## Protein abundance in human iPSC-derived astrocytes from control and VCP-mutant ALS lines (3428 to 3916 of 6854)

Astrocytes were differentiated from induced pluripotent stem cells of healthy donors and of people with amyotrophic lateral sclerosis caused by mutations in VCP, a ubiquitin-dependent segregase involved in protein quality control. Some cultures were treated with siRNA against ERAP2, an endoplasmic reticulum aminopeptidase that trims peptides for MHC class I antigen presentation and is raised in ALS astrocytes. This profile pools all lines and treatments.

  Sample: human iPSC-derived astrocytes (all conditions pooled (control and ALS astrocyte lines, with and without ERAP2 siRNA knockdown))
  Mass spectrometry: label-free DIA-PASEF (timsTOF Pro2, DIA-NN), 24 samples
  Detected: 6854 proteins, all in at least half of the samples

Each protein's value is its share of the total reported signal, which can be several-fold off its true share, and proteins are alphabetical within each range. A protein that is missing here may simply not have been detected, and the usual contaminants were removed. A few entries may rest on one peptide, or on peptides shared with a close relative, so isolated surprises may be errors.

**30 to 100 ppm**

| Gene | Accession |
| --- | --- |
| AAGAB | Q6PD74 |
| AAR2 | Q9Y312 |
| AARS2 | Q5JTZ9 |
| ABCB7 | O75027 |
| ABCC1 | P33527 |
| ACAD11 | Q709F0 |
| ACADSB | P45954 |
| ACBD3 | Q9H3P7 |
| ACSS2 | Q9NR19 |
| ACYP1 | P07311 |
| ADAM12 | O43184 |
| ADGRG1 | Q9Y653 |
| ADPGK | Q9BRR6 |
| AFAP1 | Q8N556 |
| AGO2 | Q9UKV8 |
| AGPAT2 | O15120 |
| AHCYL2 | Q96HN2 |
| AKAP9 | Q99996 |
| AKT2 | P31751 |
| ALG12 | Q9BV10 |
| ANAPC5 | Q9UJX4 |
| ANK3 | Q12955 |
| ANKHD1 | Q8IWZ3 |
| ANKIB1 | Q9P2G1 |
| ANKRD36 | A6QL64 |
| ANKRD52 | Q8NB46 |
| ANKS1A | Q92625 |
| ANO10 | Q9NW15 |
| ANTXR2 | P58335 |
| AP1S1 | P61966 |
| AP3M2 | P53677 |
| AP3S2 | P59780 |
| AQR | O60306 |
| ARHGAP12 | Q8IWW6 |
| ARHGAP35 | Q9NRY4 |
| ARHGAP5 | Q13017 |
| ARHGEF10 | O15013 |
| ARID1A | O14497 |
| ARL1 | P40616 |
| ARMC10 | Q8N2F6 |
| ARSL | P51690 |
| ASH2L | Q9UBL3 |
| ASPSCR1 | Q9BZE9 |
| ATG5 | Q9H1Y0 |
| ATP6AP1 | Q15904 |
| ATXN1 | P54253 |
| AUP1 | Q9Y679 |
| BAG5 | Q9UL15 |
| BCAR1 | P56945 |
| BCAS2 | O75934 |
| BCHE | P06276 |
| BCKDK | O14874 |
| BCL2L1 | Q07817 |
| BIN3 | Q9NQY0 |
| BOP1 | Q14137 |
| BRCC3 | P46736 |
| BRD4 | O60885 |
| C12orf4 | C12orf4 |
| C1orf226 | A1L170 |
| C5orf22 | Q49AR2 |
| CACHD1 | Q5VU97 |
| CADM1 | Q9BY67 |
| CAMLG | P49069 |
| CAND2 | O75155 |
| CCDC134 | Q9H6E4 |
| CCDC25 | Q86WR0 |
| CCDC50 | Q8IVM0 |
| CCDC91 | Q7Z6B0 |
| CCNY | Q8ND76 |
| CD59 | P13987 |
| CDC14C | A4D256 |
| CDC34 | P49427 |
| CDH4 | P55283 |
| CDK2 | P24941 |
| CDKN1A | P38936 |
| CDKN2AIP | Q9NXV6 |
| CEACAM7 | Q14002 |
| CEBPZ | Q03701 |
| CFI | P05156 |
| CHAMP1 | Q96JM3 |
| CHCHD6 | Q9BRQ6 |
| CHP1 | Q99653 |
| CHPF2 | Q9P2E5 |
| CHST14 | Q8NCH0 |
| CNIH4 | Q9P003 |
| CNTN4 | Q8IWV2 |
| COG5 | Q9UP83 |
| COG7 | P83436 |
| COG8 | Q96MW5 |
| COMMD1 | Q8N668 |
| COMMD5 | Q9GZQ3 |
| COQ6 | Q9Y2Z9 |
| COQ9 | O75208 |
| COX6A1 | P12074 |
| COX7A2L | O14548 |
| CRABP2 | P29373 |
| CRELD1 | Q96HD1 |
| CRNKL1 | Q9BZJ0 |
| CSDC2 | Q9Y534 |
| CST3 | P01034 |
| CSTF1 | Q05048 |
| CSTF2T | Q9H0L4 |
| CUL1 | Q13616 |
| CUX1 | CUX1 |
| DAB2IP | Q5VWQ8 |
| DAG1 | Q14118 |
| DAPK1 | P53355 |
| DCK | P27707 |
| DCPS | Q96C86 |
| DDI2 | Q5TDH0 |
| DDX54 | Q8TDD1 |
| DERPC | P0CG12 |
| DGLUCY | Q7Z3D6 |
| DIDO1 | Q9BTC0 |
| DIP2C | Q9Y2E4 |
| DIS3L2 | Q8IYB7 |
| DKK3 | Q9UBP4 |
| DNAJB2 | P25686 |
| DNAJB6 | O75190 |
| DNASE2 | O00115 |
| DNMBP | Q6XZF7 |
| DOHH | Q9BU89 |
| DPF2 | Q92785 |
| DPH5 | Q9H2P9 |
| DSP | P15924 |
| DUSP23 | Q9BVJ7 |
| DYRK1A | Q13627 |
| EEFSEC | P57772 |
| EHBP1 | Q8NDI1 |
| EIF2B2 | P49770 |
| EIF2D | P41214 |
| EIF4E2 | O60573 |
| ELAC2 | Q9BQ52 |
| ELN | P15502 |
| ELP1 | O95163 |
| EMC3 | Q9P0I2 |
| ENDOG | Q14249 |
| ERGIC2 | Q96RQ1 |
| ERH | P84090 |
| ETNK1 | Q9HBU6 |
| EXOSC2 | Q13868 |
| EXOSC8 | Q96B26 |
| FAM118B | Q9BPY3 |
| FAM120B | Q96EK7 |
| FAM177A1 | Q8N128 |
| FAM91A1 | Q658Y4 |
| FAT1 | Q14517 |
| FBXL18 | Q96ME1 |
| FKBP14 | Q9NWM8 |
| FMR1 | Q06787 |
| FNDC3A | Q9Y2H6 |
| FNDC3B | Q53EP0 |
| FOCAD | Q5VW36 |
| FRG1 | Q14331 |
| FSIP2 | Q5CZC0 |
| FUCA1 | P04066 |
| FUCA2 | Q9BTY2 |
| FUT11 | Q495W5 |
| GADD45GIP1 | Q8TAE8 |
| GALM | Q96C23 |
| GALNT1 | Q10472 |
| GDPD2 | Q9HCC8 |
| GGA2 | Q9UJY4 |
| GMFG | O60234 |
| GNE | Q9Y223 |
| GOLIM4 | O00461 |
| GOLM1 | Q8NBJ4 |
| GOLPH3 | Q9H4A6 |
| GOSR2 | O14653 |
| GPAT4 | Q86UL3 |
| GREM1 | O60565 |
| GTF2F2 | P13984 |
| GTF3C2 | Q8WUA4 |
| HBS1L | Q9Y450 |
| HDHD5 | Q9BXW7 |
| HEATR1 | Q9H583 |
| HEATR5A | Q86XA9 |
| HEBP1 | Q9NRV9 |
| HECTD3 | Q5T447 |
| HERC5 | Q9UII4 |
| HERC6 | Q8IVU3 |
| HIKESHI | Q53FT3 |
| HMOX1 | P09601 |
| HPCAL1 | P37235 |
| IFIT5 | Q13325 |
| IFT122 | Q9HBG6 |
| IFT88 | Q13099 |
| IKBKB | O14920 |
| IL1RAP | Q9NPH3 |
| IMP3 | Q9NV31 |
| INPP4A | Q96PE3 |
| IRF9 | Q00978 |
| ITCH | Q96J02 |
| ITM2C | Q9NQX7 |
| KIAA1217 | Q5T5P2 |
| KIF16B | Q96L93 |
| KIF3B | O15066 |
| KIRREL1 | Q96J84 |
| KPNA1 | P52294 |
| LANCL2 | Q9NS86 |
| LAS1L | Q9Y4W2 |
| LEFTY2 | O00292 |
| LPCAT1 | Q8NF37 |
| LRCH3 | Q96II8 |
| LRIG1 | Q96JA1 |
| LRP10 | Q7Z4F1 |
| LRPAP1 | P30533 |
| LRRFIP2 | Q9Y608 |
| LSAMP | Q13449 |
| LSG1 | Q9H089 |
| LSM8 | O95777 |
| LTN1 | O94822 |
| LYRM7 | Q5U5X0 |
| MAD1L1 | Q9Y6D9 |
| MAGED1 | Q9Y5V3 |
| MAK16 | Q9BXY0 |
| MALT1 | Q9UDY8 |
| MAN1A2 | O60476 |
| MAOA | P21397 |
| MAP7 | Q14244 |
| MAPK12 | P53778 |
| MARCHF5 | Q9NX47 |
| MARK2 | Q7KZI7 |
| MCC | P23508 |
| MCCC1 | Q96RQ3 |
| MECP2 | P51608 |
| MED20 | Q9H944 |
| MEMO1 | Q9Y316 |
| METTL5 | Q9NRN9 |
| MFN2 | O95140 |
| MGAT2 | Q10469 |
| MICAL2 | O94851 |
| MICALL1 | Q8N3F8 |
| MINK1 | Q8N4C8 |
| MMGT1 | Q8N4V1 |
| MOCS3 | O95396 |
| MRPL14 | Q6P1L8 |
| MRPL3 | P09001 |
| MRPL44 | Q9H9J2 |
| MRPL53 | Q96EL3 |
| MRPL9 | Q9BYD2 |
| MRPS15 | P82914 |
| MRPS21 | P82921 |
| MRPS36 | MRPS36 |
| MRPS6 | P82932 |
| MRPS9 | P82933 |
| MTMR1 | Q13613 |
| MVB12B | Q9H7P6 |
| MYO18A | MYO18A |
| MYO5B | Q9ULV0 |
| NAA10 | P41227 |
| NAA50 | Q9GZZ1 |
| NBN | O60934 |
| NCOR2 | Q9Y618 |
| NDUFAF1 | Q9Y375 |
| NDUFB6 | O95139 |
| NELFCD | Q8IXH7 |
| NEO1 | Q92859 |
| NLGN3 | Q9NZ94 |
| NME2 | P22392 |
| NMNAT1 | Q9HAN9 |
| NOL10 | Q9BSC4 |
| NOL9 | Q5SY16 |
| NOP16 | Q9Y3C1 |
| NOS1AP | O75052 |
| NRCAM | Q92823 |
| NRF1 | Q16656 |
| NSL1 | Q96IY1 |
| NTRK3 | Q16288 |
| NUB1 | Q9Y5A7 |
| NUDT4 | Q9NZJ9 |
| NUP37 | Q8NFH4 |
| NUP58 | Q9BVL2 |
| NUP62 | P37198 |
| OCRL | Q01968 |
| OPTN | Q96CV9 |
| OR4K3 | Q96R72 |
| OSBPL11 | Q9BXB4 |
| OSBPL1A | Q9BXW6 |
| OSBPL6 | Q9BZF3 |
| OSCP1 | Q8WVF1 |
| PAPOLA | P51003 |
| PARD3 | Q8TEW0 |
| PARP14 | Q460N5 |
| PBX3 | P40426 |
| PCCA | P05165 |
| PCDHGB7 | Q9Y5F8 |
| PCIF1 | Q9H4Z3 |
| PDCD11 | Q14690 |
| PDCL | Q13371 |
| PELO | Q9BRX2 |
| PEX14 | O75381 |
| PHAF1 | Q9BSU1 |
| PHF23 | Q9BUL5 |
| PHF3 | Q92576 |
| PHF6 | Q8IWS0 |
| PIGT | Q969N2 |
| PIH1D1 | Q9NWS0 |
| PIP5K1C | O60331 |
| PLAU | P00749 |
| PLCH1 | Q4KWH8 |
| PLPP1 | O14494 |
| PLPP3 | O14495 |
| PLXNB1 | O43157 |
| PLXND1 | Q9Y4D7 |
| POLR2A | P24928 |
| POLR2C | P19387 |
| POLR2H | P52434 |
| POP1 | Q99575 |
| PPFIBP1 | Q86W92 |
| PPOX | P50336 |
| PPP1R12C | Q9BZL4 |
| PPP1R8 | Q12972 |
| PPP2R5B | Q15173 |
| PPP6R3 | Q5H9R7 |
| PRCC | Q92733 |
| PRKACA | P17612 |
| PRKCI | P41743 |
| PRPS2 | P11908 |
| PRRC2B | Q5JSZ5 |
| PRUNE2 | Q8WUY3 |
| PTGES2 | Q9H7Z7 |
| PTP4A1 | Q93096 |
| PTP4A2 | Q12974 |
| PUS1 | Q9Y606 |
| PUS7 | Q96PZ0 |
| QSOX2 | Q6ZRP7 |
| R3HCC1 | Q9Y3T6 |
| RAB34 | RAB34 |
| RABEPK | Q7Z6M1 |
| RAD23A | P54725 |
| RBM12B | Q8IXT5 |
| RBM22 | Q9NW64 |
| RBM26 | Q5T8P6 |
| RBM33 | Q96EV2 |
| RBM34 | P42696 |
| RBM4 | Q9BWF3 |
| RBM8A | Q9Y5S9 |
| REEP2 | Q9BRK0 |
| RETREG2 | Q8NC44 |
| RFK | Q969G6 |
| RGL2 | O15211 |
| RHPN2 | Q8IUC4 |
| RIPK2 | O43353 |
| RNASEH2C | Q8TDP1 |
| RNF114 | Q9Y508 |
| RNF13 | O43567 |
| RNF14 | Q9UBS8 |
| RNF2 | Q99496 |
| RPIA | P49247 |
| RPP38 | P78345 |
| RRP1B | Q14684 |
| RRP9 | O43818 |
| RTF1 | Q92541 |
| RUNX1 | Q01196 |
| RXRB | P28702 |
| RYR2 | Q92736 |
| SAT2 | Q96F10 |
| SCAF8 | Q9UPN6 |
| SCRN2 | Q96FV2 |
| SDF2 | Q99470 |
| SDF2L1 | Q9HCN8 |
| SELENBP1 | Q13228 |
| SELENOH | Q8IZQ5 |
| SEPTIN12 | Q8IYM1 |
| SEPTIN8 | Q92599 |
| SERPINB1 | P30740 |
| SETD3 | Q86TU7 |
| SETD7 | Q8WTS6 |
| SHFL | Q9NUL5 |
| SIL1 | Q9H173 |
| SLC1A4 | P43007 |
| SLC25A22 | Q9H936 |
| SLC30A9 | Q6PML9 |
| SLC9A3R2 | SLC9A3R2 |
| SLMAP | Q14BN4 |
| SMARCB1 | Q12824 |
| SMG9 | Q9H0W8 |
| SMN2 | SMN2 |
| SNF8 | Q96H20 |
| SNX15 | Q9NRS6 |
| SOGA3 | SOGA3 |
| SPAG7 | O75391 |
| SPATA5 | SPATA5 |
| SPR | P35270 |
| SPRYD4 | Q8WW59 |
| SQLE | Q14534 |
| SRA1 | Q9HD15 |
| SRGAP2 | O75044 |
| SRPK2 | P78362 |
| STAP2 | Q9UGK3 |
| STARD3NL | O95772 |
| STEAP3 | Q658P3 |
| STK4 | Q13043 |
| SUFU | Q9UMX1 |
| SUPT5H | O00267 |
| SUPV3L1 | Q8IYB8 |
| SURF1 | Q15526 |
| SYAP1 | Q96A49 |
| SYNE2 | Q8WXH0 |
| SYNPO2 | Q9UMS6 |
| SYT11 | Q9BT88 |
| TACC1 | O75410 |
| TANC1 | Q9C0D5 |
| TBC1D10B | Q4KMP7 |
| TBCEL | Q5QJ74 |
| TCF25 | Q9BQ70 |
| TERF2 | Q15554 |
| TERF2IP | Q9NYB0 |
| TEX10 | Q9NXF1 |
| TGM2 | P21980 |
| THOC3 | Q96J01 |
| THOC6 | Q86W42 |
| TIMM23 | O14925 |
| TJP2 | Q9UDY2 |
| TM9SF3 | Q9HD45 |
| TMBIM6 | P55061 |
| TMEM120A | Q9BXJ8 |
| TMEM131 | Q92545 |
| TMEM165 | Q9HC07 |
| TMUB1 | Q9BVT8 |
| TNIK | Q9UKE5 |
| TNRC6B | Q9UPQ9 |
| TOMM20 | Q15388 |
| TOR1B | O14657 |
| TOX4 | O94842 |
| TPPP | O94811 |
| TPRKB | Q9Y3C4 |
| TRAFD1 | O14545 |
| TRAPPC1 | Q9Y5R8 |
| TRAPPC4 | Q9Y296 |
| TRIM21 | P19474 |
| TRIM23 | P36406 |
| TRIM26 | Q12899 |
| TRIM47 | Q96LD4 |
| TRIM56 | Q9BRZ2 |
| TRIP6 | Q15654 |
| TRRAP | Q9Y4A5 |
| TSEN34 | Q9BSV6 |
| TSPAN9 | O75954 |
| TTC9C | Q8N5M4 |
| TUBA1C | Q9BQE3 |
| TUBG1 | P23258 |
| TUBGCP2 | Q9BSJ2 |
| TUBGCP3 | Q96CW5 |
| UBE2D3 | P61077 |
| UBE2G2 | P60604 |
| UBE4B | O95155 |
| UBL5 | Q9BZL1 |
| UBQLN1 | Q9UMX0 |
| UGGT2 | Q9NYU1 |
| UPP1 | Q16831 |
| UROS | UROS |
| USP19 | O94966 |
| UTP18 | Q9Y5J1 |
| UTP3 | Q9NQZ2 |
| VAC14 | Q08AM6 |
| VAMP7 | P51809 |
| VCAM1 | P19320 |
| VIRMA | Q69YN4 |
| VKORC1 | Q9BQB6 |
| VPS13A | Q96RL7 |
| VPS26C | O14972 |
| VPS35L | Q7Z3J2 |
| VPS37C | A5D8V6 |
| VPS51 | Q9UID3 |
| VPS52 | Q8N1B4 |
| WDR11 | Q9BZH6 |
| WDR33 | Q9C0J8 |
| WDR36 | Q8NI36 |
| WDR43 | Q15061 |
| WDR45B | Q5MNZ6 |
| WDR74 | Q6RFH5 |
| WDR91 | A4D1P6 |
| WFS1 | O76024 |
| WIPI2 | Q9Y4P8 |
| WIZ | O95785 |
| WWTR1 | Q9GZV5 |
| XPO4 | Q9C0E2 |
| XPR1 | Q9UBH6 |
| XRCC1 | P18887 |
| YIF1B | Q5BJH7 |
| YIPF3 | Q9GZM5 |
| ZC3H14 | Q6PJT7 |
| ZC3H7B | Q9UGR2 |
| ZNF346 | Q9UL40 |
| ZNF529 | Q6P280 |
| ZRANB2 | O95218 |
| ZZEF1 | O43149 |